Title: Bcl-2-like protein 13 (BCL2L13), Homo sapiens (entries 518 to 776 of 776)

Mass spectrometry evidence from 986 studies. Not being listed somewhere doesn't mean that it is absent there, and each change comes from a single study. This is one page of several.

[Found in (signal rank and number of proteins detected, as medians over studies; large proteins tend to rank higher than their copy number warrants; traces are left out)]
- UT-7 cells  rank 3300 of 5900 (1 study)
- HEK293A cells  rank 2900 of 4400 (1 study)
- iPSC-derived midbrain progenitor cells  rank 3600 of 6700 (1 study)
- neural progenitor cells  rank 3800 of 7300 (3 studies, 2600 to 4400)
- induced pluripotent stem cells  rank 3900 of 7800 (12 studies, middle half 3300 to 4300)
- IMR-90 cells  rank 3800 of 7500 (1 study)
- Panc 10.05 cells  rank 3300 of 5500 (1 study)
- urothelial cells  rank 3800 of 7500 (1 study)
- articular chondrocytes  rank 3800 of 7200 (1 study)
- endothelial cells  rank 2900 of 4300 (1 study)
- embryonic stem cells  rank 3800 of 7200 (5 studies, 1900 to 4500)
- midbrain organoids  rank 3500 of 6300 (1 study)
- Ramos cells  rank 3700 of 6700 (2 studies, 3400 to 4000)
- HepAD38 cells  rank 3000 of 4400 (1 study)
- A549 cells (Homo sapiens with Severe acute respiratory syndrome coronavirus 2)  rank 3400 of 5500 (2 studies, 2300 to 4400)
- 143B cells  rank 3000 of 4500 (1 study)
- A549 cells (Homo sapiens with Influenza B virus)  rank 3300 of 5300 (1 study)
- colon organoids  rank 3300 of 5400 (2 studies, 1900 to 4800)
- T cells  rank 3300 of 5300 (2 studies, 3100 to 3500)
- Hep3B2.1-7 cells  rank 3700 of 6600 (1 study)
- entorhinal cortex  rank 3200 of 4800 (1 study)
- SEM cells  rank 4100 of 8100 (1 study)
- aortic smooth muscle cells  rank 3300 of 5300 (1 study)
- SW620 cells  rank 3900 of 7200 (2 studies, 3600 to 4200)
- HT-29 cells  rank 4200 of 8300 (4 studies, 3100 to 4800)
- HUVEC-CS cells  rank 3600 of 5900 (1 study)
- HFFF-TERT fibroblasts (Homo sapiens with human cytomegalovirus)  rank 3600 of 5800 (1 study)
- U1 cells (Homo sapiens with Human immunodeficiency virus 1)  rank 3800 of 6400 (1 study)
- RC-K8 cells  rank 4200 of 7800 (1 study)
- HEK293 Flp-In cells  rank 4300 of 8400 (1 study)
- MelJuSo cells  rank 3800 of 6700 (1 study)
- BJ-5ta cells  rank 3800 of 6400 (1 study)
- LM3 cells  rank 3400 of 5300 (1 study)
- pluripotent stem cells  rank 3600 of 5600 (1 study)
- IGROV1 cells  rank 3400 of 5200 (1 study)
- pancreas  rank 3800 of 6300 (2 studies, 3500 to 4100)
- ERα-CALUX cells  rank 3300 of 4700 (1 study)
- ES-2 cells  rank 3300 of 4800 (1 study)
- CD4+CCR6+ T cells  rank 3400 of 5000 (1 study)
- T-REx-293 cells  rank 4000 of 7100 (2 studies, 3200 to 4900)
- cervical squamous cell carcinoma cells  rank 3800 of 6300 (1 study)
- OPM-2 cells  rank 4400 of 8100 (1 study)
- iPSC-derived endothelial cells  rank 4000 of 6700 (1 study)
- A375R cells  rank 3700 of 5600 (1 study)
- SW1463 cells  rank 4700 of 8600 (1 study)
- tumor pericytes  rank 3900 of 5600 (1 study)
- choroid plexus organoids  rank 4200 of 6300 (1 study)
- medulloblastoma tumor  rank 4800 of 8300 (1 study)
- BLM cells  rank 4700 of 7700 (1 study)
- LM2 cells  rank 4700 of 7400 (1 study)
- SK-MEL-147 cells  rank 4900 of 8000 (1 study)
- hESC-derived organoids  rank 4600 of 7200 (1 study)
- transplanted colon organoids  rank 4700 of 6700 (1 study)
- Mast97 cells  rank 5400 of 8700 (1 study)
- MAST109 cells  rank 5600 of 8700 (1 study)
- Flp-In 293 cells  rank 5300 of 7700 (1 study)

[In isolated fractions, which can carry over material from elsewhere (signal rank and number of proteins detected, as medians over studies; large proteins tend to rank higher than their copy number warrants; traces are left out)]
- retina, RIPA buffer extract  rank 120 of 4600 (1 study)
- P493-6 cells, membranes  rank 280 of 2700 (1 study)
- adipocytes, mitochondria  rank 250 of 2000 (1 study)
- cerebral cortex, synaptosomes  rank 180 of 840 (1 study)
- prefrontal cortex, extracellular vesicles  rank 180 of 820 (1 study)
- caudate nucleus, extracellular vesicles  rank 190 of 840 (1 study)
- U2OS cells, mitochondrial membranes  rank 410 of 3600 (1 study)
- SHEP21N cells, membranes  rank 410 of 3200 (1 study)
- retina, lysis buffer extract  rank 490 of 4400 (1 study)
- lung adenocarcinoma cell lines, membranes  rank 350 of 2200 (1 study)
- HCT116 cells, mitochondria  rank 450 of 2700 (1 study)
- SK-N-AS cells, plasma membrane  rank 570 of 4400 (1 study)
- HEK293T cells, mitochondria  rank 490 of 2800 (3 studies, 310 to 660)
- skeletal muscle, mitochondria-enriched fraction  rank 310 of 1100 (1 study)
- SH-SY5Y cells, mitochondria  rank 510 of 3000 (1 study)
- hippocampus, RIPA buffer extract  rank 660 of 4200 (1 study)
- fibroblasts, mitochondria-enriched membranes  rank 610 of 3100 (1 study)
- N/TERT keratinocytes, cell surface  rank 590 of 2800 (1 study)
- U2OS cells, mitochondria  rank 560 of 2100 (1 study)
- U2OS cells, mitochondria-enriched membranes  rank 760 of 3900 (1 study)
- hippocampus, lysis buffer extract  rank 820 of 4300 (1 study)
- neuroblastoma xenograft, plasma membrane  rank 880 of 4300 (1 study)
- HAP1 cells, mitochondria  rank 720 of 2700 (1 study)
- Huh7 cells, cytoplasm  rank 1200 of 5700 (1 study)
- metastatic melanoma tissue, extracellular vesicles  rank 1300 of 6000 (1 study)
- Kelly cells, plasma membrane  rank 970 of 3400 (1 study)
- HEK293 cells, mitochondria  rank 1000 of 3400 (5 studies, 460 to 1500)
- induced pluripotent stem cells, mitochondria-enriched membranes  rank 990 of 3300 (1 study)
- retinal pigment epithelium, mitochondria-enriched fraction  rank 1100 of 4100 (1 study)
- LS1034 cells, culture medium  rank 1400 of 5700 (1 study)
- IMR-5 cells, plasma membrane  rank 1300 of 4500 (1 study)
- NGP cells, plasma membrane  rank 1500 of 5500 (1 study)
- SK-N-BE(2)-C cells, plasma membrane  rank 1400 of 4900 (1 study)
- glioblastoma cells, mitochondria-associated membranes  rank 2200 of 7500 (1 study)

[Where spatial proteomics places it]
- mitochondrion  NCI-H1568 cells, NCI-H1975 cells, NCI-H2009 cells, NCI-H727 cells, Flp-In 293 cells, MRC-5 cells, fibroblasts, U2OS cells, liver, HEK293 cells, iPSC-CMs, A549 cells
- mitochondrial membrane  HCC827 cells, MCF7 cells, NCI-H322 cells, U251 cells

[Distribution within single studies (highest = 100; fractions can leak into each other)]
- upper aerodigestive tract cancer cell lines 100, skin cancer cell lines 98, esophagus cancer cell lines 91, autonomic ganglia cancer cell lines 85, down to haematopoietic and lymphoid cancer cell lines 39
- HCC38 cells 100, HCC1143 cells 60, HCC1419 cells 46, BT-20 cells 43, down to MCF7 cells 31
- hepatocytes 100, Kupffer cells 19, hepatic stellate cells 18, liver sinusoidal endothelial cells 9
- foreskin fibroblasts 100, induced pluripotent stem cells 27, embryoid bodies 26
- MM1 cells 100, MOLM-13 cells 75, OCI-AML3 cells 71, OCI-AML2 cells 60, down to HL-60 cells 18
- SK-MEL-3 cells 100, SK-MEL-1 cells 62, G-361 cells 59, SH-4 cells 48, down to A375 cells 20
- MN-60 cells 100, TMD5 cells 82, ALL-PO cells 81, Kasumi-10 cells 73, down to A3 cells 43
- SU.86.86 cells 100, KYSE-270 cells 64, TT cells 42, COR-L24 cells 29
- PNT2 cells membranes 100, Caco-2 cells membranes 55, SK-BR-3 cells membranes 28
- fractions of trophectoderm stem cells: nanovesicles 100, whole 24
- CAL-33 cells 100, SK-N-AS cells 88, HEK293T cells 45, Jurkat cells 38
- adipocytes 100, white adipose tissue 75, stromal vascular fraction 25
- RPE1 cells 100, HEK293T cells 52, HCT116 cells 44, U2OS cells 39
- Huh7 cells 100, SNU-182 cells 59, HuH-6 cells 57, SNU-387 cells 44, down to HepG2 cells 19
- K562 cells 100, NCI-H2030 cells 95, NCI-H1975 cells 94, SK-MEL-2 cells 87, down to MCF7 cells 33
- MIA PaCa-2 cells 100, PANC-1 cells 93, HPAC cells 87, AsPC-1 cells 47, down to Panc 10.05 cells 33
- LNCaP cells 100, K562 cells 71, RKO cells 52, GAMG cells 34, down to HepG2 cells 9
- Huh7 cells 100, SNU-182 cells 59, Huh-6 cells 57, SNU-387 cells 43, down to HepG2 cells 19
- NCI-H1975 cells culture medium 100, NCI-H1437 cells culture medium 43, NCI-H23 cells culture medium 26
- CaOV3 cells 100, KURAMOCHI cells 32, NIH:OVCAR-3 cells 32, JHOC-5 cells 27, down to OVSAHO cells 17
- K562 cells 100, MOLM-16 cells 41, NOMO-1 cells 40

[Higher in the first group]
- 6 Gy irradiation (48 h) vs untreated, in PBRM1 knockout cells, in human 1BR3-hTERT immortalized fibroblasts: 1.4x (n=2)
- NS1 G184R vs NS1 G184 virus (dsRNA-binding mutant, F103/M106 background), in human A549 cells: 1.6x (n=6)
- nsp15 K290A EndoU mutant vs wild-type SARS-CoV-2 (72 h), in human stem cell-derived lung alveolar type II epithelial cells: 1.9x (n=3)
- Y-39983 ROCK inhibitor (1 µM, 48 h) vs vehicle control, in human ARPE-19 retinal pigment epithelial cells: 1.5x (n=3)
- osteogenic induction for 14 days vs growth medium (day 0), mock control cells, in human ASC/TERT1 adipose-derived mesenchymal stem cells carrying an empty vector: 1.8x (n=3)
- adipogenic differentiation (14 days) vs undifferentiated, in human bone marrow-derived mesenchymal stromal cells expanded in culture: 2.2x (n=5)
- cortical organoids (IDMA medium) vs undifferentiated iPSCs, in 10-week cortical organoids differentiated from human induced pluripotent stem cells vs human induced pluripotent stem cells (UCLiOO017-A-1 line): 1.8x (n=3)
- STM METTL3 inhibitor vs DMSO, in cultured human cells: 1.3x (n=4)
- rosiglitazone vs solvent control, in adipocytes differentiated in culture from stromal vascular fraction cells of human subcutaneous adipose tissue: 3.9x (n=7)
- YRDC knockdown vs control knockdown, both in high threonine medium, in human GSC456 glioblastoma stem cells: 1.4x (n=4)
- day 20 of HC3X differentiation vs day 0 undifferentiated, in human induced pluripotent stem cells undergoing hepatogenic differentiation: 3.5x (n=4)
- HCMV infection (48 h) vs mock, in wild-type cells, in human HFF-1 foreskin fibroblasts: 2x (n=4)
- HCMV infection (72 h) vs mock, in wild-type cells, in human HFF-1 foreskin fibroblasts: 1.7x (n=4)
- HCMV infection (48 h) vs mock, in ZAP knockout cells, in human HFF-1 foreskin fibroblasts: 1.5x (n=4)
- HCMV infection (72 h) vs mock, in ZAP knockout cells, in human HFF-1 foreskin fibroblasts: 1.8x (n=4)
- narciclasine (24 h) vs DMSO, in human HMC3 microglial cells: 1.7x (n=3)
- Torin2 (24 h) vs DMSO, in human HMC3 microglial cells: 2x (n=3)
- PHD2 and GSTP1 double knockout vs control, in human HT29 colorectal cancer cells: 1.6x (n=3)
- ionizing radiation-induced senescence vs proliferating cells, in human hTERT RPE-1 retinal pigment epithelial cells: 1.6x (n=4)
- dengue virus 2 infection vs mock, in empty-vector control cells, in human Huh7.5 hepatoma cells transduced with lentivirus: 1.6x (n=5)
- replicative senescent vs proliferative, both ATP-supplemented, in NP-40-insoluble fraction of human IMR90 lung fibroblasts: 1.6x (n=4)
- Inflachromene (5 days) vs untreated, in proliferative early-passage human IMR90 lung fibroblasts: 1.6x (n=3)
- induced hepatocytes vs iPSCs, both control, in induced hepatocytes differentiated from human iPSCs in culture vs human induced pluripotent stem cells: 1.8x (n=5)
- Ngn2-induced neurons (18 days) vs hiPSCs, in human hiPSC-derived Ngn2-induced neurons vs human hiPSCs: 2.7x (n=2)
- day 8 vs day 0 of neuronal differentiation, in H9 human embryonic stem cells differentiating into induced neurons by NGN2 induction: 1.5x (n=2)
- day 10 vs day 0 of neuronal differentiation, in H9 human embryonic stem cells differentiating into induced neurons by NGN2 induction: 1.5x (n=2)
- day 12 vs day 0 of neuronal differentiation, in H9 human embryonic stem cells differentiating into induced neurons by NGN2 induction: 1.5x (n=2)
- day 7 of neuronal induction vs undifferentiated iPSCs, in human iPSC-derived cells carrying doxycycline-inducible NGN2, cultured feeder-free: 1.7x (n=3)
- day 14 of neuronal induction vs undifferentiated iPSCs, in human iPSC-derived cells carrying doxycycline-inducible NGN2, cultured feeder-free: 1.6x (n=3)
- day 60 vs day 5 of maturation, wild type, in human iPSC-derived cardiomyocytes: quantified only in WT day 60 flat (n=3)
- day 17 of differentiation vs day 0, in human induced pluripotent stem cells differentiated into keratinocytes in culture: 1.7x (n=5)
- day 13 of differentiation vs day 0 iPSCs, in human Ff-I01 iPSCs differentiated into hepatocyte-like cells in 2D culture: 1.8x (n=3)
- day 17 of differentiation vs day 0 iPSCs, in human Ff-I01 iPSCs differentiated into hepatocyte-like cells in 2D culture: 3x (n=2)
- day 21 of differentiation vs day 0 iPSCs, in human Ff-I01 iPSCs differentiated into hepatocyte-like cells in 2D culture: 2.8x (n=3)
- apical-out suspension culture vs Matrigel culture, both in differentiation medium for 6 days, in human jejunal enteroids derived from adult stem cells: 2.1x (n=4)
- PMA vs untreated, in SNORD127-inactivated cells, in human K562 cells with SNORD127 gene inactivated: 1.5x (n=3)
- PMA vs untreated, in SNORD91A-inactivated cells, in human K562 cells with SNORD91A gene inactivated: 1.6x (n=4)
- differentiation day 1 (24 h) vs proliferating myoblasts (day -1), in immortalized human KM155C25 skeletal muscle satellite cells: 1.4x (n=3)
- differentiation day 2 (48 h) vs proliferating myoblasts (day -1), in immortalized human KM155C25 skeletal muscle satellite cells: 1.4x (n=3)
- differentiation day 3 (72 h) vs proliferating myoblasts (day -1), in immortalized human KM155C25 skeletal muscle satellite cells: 1.6x (n=3)
- differentiation day 4 (96 h) vs proliferating myoblasts (day -1), in immortalized human KM155C25 skeletal muscle satellite cells: 1.7x (n=3)
- compound T (48 h) vs DMSO, in human LNCaP cells: 1.5x (n=3)
- day 15 of differentiation vs day 0, wild type, in human LUHMES cells differentiated towards neurons in culture: 2.7x (n=3)
- palbociclib (7 days) vs DMSO, in serum-containing medium, in human MDA-MB-231 breast cancer cells: 1.7x (n=2)
- palbociclib (7 days) vs DMSO, serum-free medium for the last 24 h, in human MDA-MB-231 breast cancer cells: 1.7x (n=3)
- doxycycline-induced EWSR1-FLI1 knockdown vs untreated, in human MHH-ES-1 Ewing sarcoma cells with doxycycline-inducible EWSR1-FLI1 shRNA: 1.9x (n=3)
- E14 (1 µM, 18 h) vs DMSO, in human MM.1S multiple myeloma cells: 2.2x (n=4)
- M1 polarization (LPS + IFN-gamma) vs M2 polarization (IL-4 + IL-13), in in vitro polarized macrophages derived from blood monocytes of healthy donors: 1.7x (n=3)
- ALKAL2 with lorlatinib vs ALKAL2 alone, 24 h, in human NB1 neuroblastoma cells: 1.3x (n=2)
- IFN-γ (48 h) vs no IFN-γ, both with negative control siRNA, in human NCI-H1944 lung adenocarcinoma cells: 1.3x (n=3)
- RMC-7977 (168 h) vs DMSO, in human PANC-1 pancreatic cancer cells: 1.6x (n=3)
- day 59 duct-like organoids vs day 13 pancreatic progenitors, in pancreatic cells differentiated in vitro from human embryonic stem cell line HUES8: 1.5x (n=3)
- 500 nM brequinar (7 days) vs DMSO, in human PaTu-8902 pancreatic cancer cells: 1.3x (n=3)
- 5 uM brequinar (7 days) vs DMSO, in human PaTu-8902 pancreatic cancer cells: 1.3x (n=3)
- doxycycline-induced EWSR1-FLI1 knockdown vs untreated, in human RD-ES Ewing sarcoma cells with doxycycline-inducible EWSR1-FLI1 shRNA: 2x (n=3)
- day 8 vs day 0 of neuronal induction, 2D culture, in human ReNcell neural stem cells differentiated into neurons: 1.6x (n=2)
- day 18 vs day 0 of neuronal induction, 2D culture, in human ReNcell neural stem cells differentiated into neurons: 1.5x (n=2)
- palbociclib 6 days vs 2 days, in human RPE1 cells arrested in G1 with palbociclib: 1.4x (n=3)
- retinoic acid in 10% FBS for 6 days vs undifferentiated, in human SH-SY5Y neuroblastoma cells: 2.5x (n=3)
- differentiation for 10 days vs undifferentiated, wild type, in human SH-SY5Y neuroblastoma cells: 3.6x (n=3)
- hypoxia vs normoxia, both at pH 7.4, in human SW1222 colorectal cancer cells: 1.8x (n=3)
- chronic vs acute stimulation at day 6, in in vitro stimulated primary human T cells: 2.3x (n=3)
- TNF plus cycloheximide (24 h) vs before treatment, in culture supernatant of human THP-1 cells: 1.8x (n=4)
- PMA-differentiated M0 macrophages vs undifferentiated THP-1 monocytes, in PMA-differentiated human THP-1 macrophages vs human THP-1 cells: 1.7x (n=3)
- TA shRNA knockdown vs no knockdown, both with doxycycline for 9 days, in human WaGa Merkel cell carcinoma cells: 1.9x (n=3)

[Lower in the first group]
- 22Rv1 prostate cancer cells vs benign RWPE-1 cells, both in MEM, in human 22Rv1 prostate cancer cells vs human RWPE-1 benign prostate epithelial cells: 1.6x (n=3)
- BT-549 triple-negative breast cancer cells vs non-tumorigenic MCF-10A cells, in human BT-549 breast cancer cells vs human MCF-10A breast epithelial cells: 2x (n=9)
- Barth syndrome vs non-failing donors, in left ventricular heart tissue of humans: 1.9x (n=13)
- E326K GCase overexpression vs empty vector, in human Flp-In T-REx HEK293 cells inducibly expressing V5-FLAG-tagged GCase or empty vector: 1.5x (n=2)
- L444P GCase overexpression vs empty vector, in human Flp-In T-REx HEK293 cells inducibly expressing V5-FLAG-tagged GCase or empty vector: 1.5x (n=2)
- HNF4A DNA-binding domain deletion vs wild type, at day 16, in immature hepatocytes (day 16 of differentiation) derived from human embryonic stem cells: 2.6x (n=4)
- iPSC 201B7 vs parental dermal fibroblasts, in human induced pluripotent stem cells 201B7 vs human dermal fibroblasts HDF1388 in culture: 2.4x (n=3)
- chronic BRAF-inhibitor resistant vs parental, both DMSO-treated, in human K029A melanoma cells: 4.1x (n=3)
- ATP6V1E1 knockdown vs non-targeting control, in lysosomes isolated by Lyso-IP from human K562 CRISPRi cells (total lysosomal extract): 1.6x (n=3)
- hepatocellular carcinoma tumor vs adjacent non-tumor tissue, in liver tissue from patients with hepatocellular carcinoma: 1.7x (n=124)
- lymphocyte-rich hepatocellular carcinoma vs adjacent normal tissue, in formalin-fixed paraffin-embedded liver tissue from patients with hepatocellular carcinoma: 4.2x (n=13)
- hepatocellular carcinoma tumor vs adjacent non-tumorous liver, in immune cell-depleted cell pellets (tumor, hepatocyte and stromal cells) from liver tissue of patients with hepatocellular carcinoma: 1.9x (n=29)
- CL1-5 cell line vs CL1-0 cell line, in membrane proteins from human lung adenocarcinoma cell lines: 8.2x (n=3)
- MDA-MB-231 triple-negative breast cancer cells vs non-tumorigenic MCF-10A cells, in human MDA-MB-231 breast cancer cells vs human MCF-10A breast epithelial cells: 8.1x (n=9)
- Plasmax vs DMEM culture medium, in human MDA-MB-231BR breast cancer cells: quantified only in DMEM (n=3)
- PC3 prostate cancer cells vs benign RWPE-1 cells, both in MEM, in human PC3 prostate cancer cells vs human RWPE-1 benign prostate epithelial cells: 1.9x (n=3)
- 48 h after enzymatic dissociation vs undissociated monolayer, in human induced pluripotent stem cell-derived retinal pigment epithelium monolayers: 1.4x (n=3)
- 10 µM TBBPS vs DMSO (4 days), in in vitro differentiated human SGBS adipocytes: 1.7x (n=4)

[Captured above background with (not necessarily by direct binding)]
- APEX-KCNK3 pull-down vs YFP or empty-vector control, in streptavidin pull-downs of biotinylated proteins from human cells expressing APEX constructs: quantified only in APEX-KCNK3 (n=3)
- x-alk-TA probe with UV vs without UV, in neutravidin pull-downs of clicked probe-labeled proteins from human epithelial cancer cells: quantified only in x-alk-TA UV (n=4)
- TOM20-miniTurbo BioID vs CPT1A-miniTurbo BioID control, in streptavidin pull-downs of biotinylated proteins from human HCT116 cells expressing endogenous miniTurbo fusions: 3.3x (n=2)
- FLAG-GABARAPL1 pull-down vs control, in anti-FLAG pull-downs from human HEK293T cells: quantified only in GABARAPL1 WT (n=2)
- APEX2-HspB2 with equimolar HspB3 vs APEX2-NLS control, in streptavidin pull-downs of biotinylated proteins from human HEK293T cells: 6.9x (n=2)
- TOMM22-FLAG pull-down vs empty vector pull-down, both after tBu-PhoX crosslinking, in anti-FLAG pull-downs from mitochondria of human HEK293T cells: 3.7x (n=5)
- CXXC1 pull-down vs IgG control, in anti-IgG, anti-CXXC1 and anti-SETD1 immunoprecipitations from human multiple myeloma cells: quantified only in CXXC1 IP (n=4)
- 673A-Ald probe pull-down vs DMSO no-probe control, in streptavidin pull-downs from human cells with doxycycline-induced NRAS Q61R expression after 14 days of senescence induction: 3.1x (n=4)
- APEX2-ULK1-K46I vs APEX2 alone, both tethered to mitochondria, in APEX2 proximity-labelling streptavidin pull-downs from human U2OS Flp-In T-REx cells expressing mitochondria-anchored FRB-FIS1: 4.3x (n=3)

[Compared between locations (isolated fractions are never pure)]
- primary adipocytes vs stromal vascular fraction, in Homo sapiens: 3.7x higher (n=7)
- blood outgrowth endothelial cells vs umbilical vein endothelial cells, both untreated, in Homo sapiens: 1.8x higher (n=3)
- density fraction 8 vs fraction 1, in extracellular vesicles isolated by density gradient from postmortem brain tissue of individuals with Alzheimer's disease: 7.5x higher (n=5)
- membrane/organelle fraction vs cytosol, resting cells, in Homo sapiens CD4+ T cells: 5.1x higher (n=3)
- isolated cerebral vessels vs bulk cortical tissue, in cortical brain tissue of healthy adult humans: 1.8x lower (n=4)
- cultured fibroblasts vs cultured keratinocytes, in Homo sapiens: 2.5x lower (n=5)
- fibroblasts vs iPSCs, in Homo sapiens: 3.3x higher (n=3)
- foreskin fibroblasts vs H9 embryonic stem cells, in Homo sapiens: 1.7x higher (n=3)
- foreskin fibroblasts vs HS980 embryonic stem cells, in Homo sapiens: 1.4x higher (n=3)
- HBMEC/ciB vs hCMEC/D3 plasma membrane, in Homo sapiens plasma membrane: 1.6x lower (n=3)
- hepatic stellate cells vs hepatocytes, in Homo sapiens: 5.5x lower (n=3)
- HepG2 cells vs PH5CH hepatocytes, in Homo sapiens: 1.7x lower (n=3)
- Huh-7 Lunet hepatoma cells vs HEK293 cells, in Homo sapiens: 2.2x higher (n=4)
- HUVECs vs iPSCs, in Homo sapiens: 1.7x higher (n=3)
- KURAMOCHI vs OVSAHO cells, in Homo sapiens: 1.9x higher (n=6)
- KURAMOCHI vs CAOV3 cells, in Homo sapiens: 3.2x lower (n=6)
- liver sinusoidal endothelial cells vs hepatocytes, in Homo sapiens: 11x lower (n=3)
- fibroblast-like synoviocytes vs mesenchymal stromal cells, in Homo sapiens: 1.6x higher (n=5)
- extruded nanovesicles vs whole cell lysate, in Homo sapiens trophectoderm stem cells: 3x higher (n=5)
- whole adipose tissue vs stromal vascular fraction, in Homo sapiens: 2.2x higher (n=7)

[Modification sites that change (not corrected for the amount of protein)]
- S288 phosphorylation (Q9BXK5): copanlisib plus subasumstat (24 h) vs vehicle control (24 h), in human pancreatic ductal adenocarcinoma cells: 1.6x higher (n=3)
- S291 phosphorylation (Q9BXK5): copanlisib plus subasumstat (24 h) vs vehicle control (24 h), in human pancreatic ductal adenocarcinoma cells: 1.5x higher (n=3)
- S298 phosphorylation (Q9BXK5): cisplatin for 24 h vs untreated, V5 control cells, in human OVCAR5 ovarian cancer cells: quantified only in V5 cisplatin 24h (n=4)
- S298 phosphorylation (Q9BXK5): cisplatin for 24 h vs untreated, V5-CT45 cells, in human OVCAR5 ovarian cancer cells: quantified only in CT45 cisplatin 24h (n=4)
- S303 phosphorylation (Q9BXK5): hypoxia and glucose deprivation vs normoxia and glucose-replete, in human T24 bladder cancer cells: 3.7x higher (n=3)
- S370 phosphorylation (Q9BXK5): MRTX1257 (24 h) vs DMSO, in human NCI-H358 lung cancer cells: 1.5x higher (n=4)
- S370 phosphorylation (Q9BXK5): MRTX1257 (72 h) vs DMSO, in human NCI-H358 lung cancer cells: 1.6x higher (n=4)
- S370 phosphorylation (Q9BXK5): MRTX1257 (24 h) vs DMSO, in human SW837 colorectal cancer cells: 1.4x higher (n=4)
- S375 phosphorylation (Q9BXK5): CT45 siRNA vs control siRNA, untreated, in human 59M ovarian cancer cells: 1.8x lower (n=4)
- S375 phosphorylation (Q9BXK5): CT45 siRNA vs control siRNA, carboplatin, in human 59M ovarian cancer cells: 2.2x lower (n=4)
- S420 phosphorylation (Q9BXK5): Salmonella infection (30 min) vs uninfected, in human HCT116 cells: 2.4x higher (n=3)
- S420 phosphorylation (Q9BXK5): Salmonella infection (2 h) vs uninfected, in human HCT116 cells: 2.6x higher (n=3)
- S420 phosphorylation (Q9BXK5): MRTX1257 (24 h) vs DMSO, in human MIA PaCa-2 pancreatic cancer cells: 2x lower (n=4)
- S420 phosphorylation (Q9BXK5): okadaic acid vs untreated, in human retinal pigment epithelial cells: 3.5x higher (n=3)
- S420 phosphorylation (Q9BXK5): DYRK1B-SFB overexpression (doxycycline, 36 h) vs DYRK1B control line, in human RPE1 epithelial cells: 2.9x lower (n=2)
- S420 phosphorylation (Q9BXK5): kinase-dead DYRK1A(K188R)-SFB vs wild-type DYRK1A-SFB overexpression, in human RPE-1 retinal pigment epithelial cells: 1.9x higher (n=4)
- S420 and/or S426 phosphorylation (Q9BXK5): IGF-1 (10 nM, 15 min) vs unstimulated, in human SH-SY5Y neuroblastoma cells, serum-starved for 4 h: 1.7x lower (n=6)
- S426 phosphorylation (Q9BXK5): Salmonella infection (30 min) vs uninfected, in human HCT116 cells: 2.2x higher (n=3)
- S426 phosphorylation (Q9BXK5): Salmonella infection (2 h) vs uninfected, in human HCT116 cells: 3.7x higher (n=3)
- S426 phosphorylation (Q9BXK5): lapatinib (24 h) vs DMSO, in human OE19 oesophageal adenocarcinoma cells: 2x lower (n=3)
- S426 phosphorylation (Q9BXK5): vvDD-IL2 vaccinia virus infection vs mock, in human PANC-1 pancreatic carcinoma cells: 1.9x higher (n=4)
- S426 phosphorylation (Q9BXK5): USP7 inhibitor (2 h) vs untreated, in human retinal pigment epithelial cells: 1.4x higher (n=3)
- S426 phosphorylation (Q9BXK5): USP7 inhibitor (4 h) vs untreated, in human retinal pigment epithelial cells: 1.9x higher (n=2)
- S426 phosphorylation (Q9BXK5): 8 days vs 0 min of differentiation, in human pluripotent stem cells differentiating into cerebral organoids: 3.3x higher (n=4)
- S426 phosphorylation (Q9BXK5): hypoxia and glucose deprivation vs normoxia and glucose-replete, in human T24 bladder cancer cells: 2.5x higher (n=3)
- S444 phosphorylation (Q9BXK5): orthochromatic stage vs polychromatophilic stage, in FACS-sorted erythroid cells from in vitro differentiation of human CD34+ hematopoietic stem and progenitor cells: 2x higher (n=4)
- S444 phosphorylation (Q9BXK5): copanlisib (24 h) vs vehicle control (24 h), in human pancreatic ductal adenocarcinoma cells: 1.7x higher (n=3)
- S444 phosphorylation (Q9BXK5): copanlisib plus subasumstat (24 h) vs vehicle control (24 h), in human pancreatic ductal adenocarcinoma cells: 3.1x higher (n=3)
- S444 phosphorylation (Q9BXK5): DYRK1B-SFB overexpression (doxycycline, 36 h) vs DYRK1B control line, in human RPE1 epithelial cells: 2.4x higher (n=2)
- S444 phosphorylation (Q9BXK5): DYRK1A(WT)-SFB overexpression vs parental, in human RPE-1 retinal pigment epithelial cells: 6.6x higher (n=4)
- S444 phosphorylation (Q9BXK5): kinase-dead DYRK1A(K188R)-SFB vs wild-type DYRK1A-SFB overexpression, in human RPE-1 retinal pigment epithelial cells: 5.4x lower (n=4)
- S444 phosphorylation (Q9BXK5): 8 days vs 0 min of differentiation, in human pluripotent stem cells differentiating into cerebral organoids: 2.6x higher (n=4)
- T374 phosphorylation (Q9BXK5): CT45 siRNA vs control siRNA, untreated, in human 59M ovarian cancer cells: 1.8x lower (n=4)
- T374 phosphorylation (Q9BXK5): 2 µM rosiglitazone vs solvent control, in differentiated human SGBS adipocytes at day 12: quantified only in rosiglitazone (n=4)